Oryza sativa OsJ_00432 (Uncharacterized protein) [B9ESY2]

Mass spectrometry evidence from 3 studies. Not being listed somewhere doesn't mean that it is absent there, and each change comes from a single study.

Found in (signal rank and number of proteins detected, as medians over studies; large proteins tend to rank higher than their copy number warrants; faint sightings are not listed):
* seed: #2500 of 6000 (1 study)
* leaf: #4500 of 7800 (3 studies, 3700 to 6800)

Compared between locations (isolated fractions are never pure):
* seed vs leaf [Oryza sativa]: 2.2x higher (n=3)